## Polar metabolites in retinal pigment epithelium of overnight-fasted wild-type mice (negative-mode LC-MS)

The retinal pigment epithelium (RPE) is the cell layer behind the photoreceptors. It moves nutrients such as glucose from the blood to the retina and engulfs shed photoreceptor outer segments every morning. RPE tissue was dissected from overnight-fasted wild-type mice after lights came on, and polar metabolites were profiled by untargeted negative-mode LC-MS.

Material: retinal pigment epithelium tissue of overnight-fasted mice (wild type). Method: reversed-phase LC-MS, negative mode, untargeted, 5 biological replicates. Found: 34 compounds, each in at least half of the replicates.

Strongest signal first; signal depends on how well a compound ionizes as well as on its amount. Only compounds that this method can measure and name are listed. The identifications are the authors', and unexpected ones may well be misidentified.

{"rank": 1, "molecule": "Taurine"}
{"rank": 2, "molecule": "Lactic acid"}
{"rank": 3, "molecule": "Phosphoric acid"}
{"rank": 4, "molecule": "Glutamic acid"}
{"rank": 5, "molecule": "Hypoxanthine"}
{"rank": 6, "molecule": "Xanthine"}
{"rank": 7, "molecule": "Creatine"}
{"rank": 8, "molecule": "Glutamine"}
{"rank": 9, "molecule": "Hydroxybutyric acid"}
{"rank": 10, "molecule": "Glucose"}
{"rank": 11, "molecule": "Azelaic acid"}
{"rank": 12, "molecule": "Phosphoethanolamine"}
{"rank": 13, "molecule": "Succinic acid"}
{"rank": 14, "molecule": "Aspartic acid"}
{"rank": 15, "molecule": "Itaconic acid"}
{"rank": 16, "molecule": "Pyroglutamic acid"}
{"rank": 17, "molecule": "Fumaric acid"}
{"rank": 18, "molecule": "Threonine"}
{"rank": 19, "molecule": "2-Aminoadipic acid"}
{"rank": 20, "molecule": "Dihydroorotic acid"}
{"rank": 21, "molecule": "Gluconic acid"}
{"rank": 22, "molecule": "3-Aminoisobutyric acid"}
{"rank": 23, "molecule": "Tryptophan"}
{"rank": 24, "molecule": "Pantothenic acid"}
{"rank": 25, "molecule": "Glycerophosphate"}
{"rank": 26, "molecule": "Meglutol"}
{"rank": 27, "molecule": "Glyceric acid"}
{"rank": 28, "molecule": "Ureidopropionic acid"}
{"rank": 29, "molecule": "Orotic acid"}
{"rank": 30, "molecule": "2-Methylmaleic acid"}
{"rank": 31, "molecule": "Maleic acid"}
{"rank": 32, "molecule": "DOPA"}
{"rank": 33, "molecule": "3-Hydroxybenzoic acid"}
{"rank": 34, "molecule": "Urocanic acid"}

Taurine leads, followed by lactic acid, glutamic acid and the purine breakdown products hypoxanthine and xanthine. Glucose ranks relatively high, in line with the RPE's role in passing glucose to the retina. RPE dissections can carry some choroid and blood, which may add to the signal of circulating metabolites.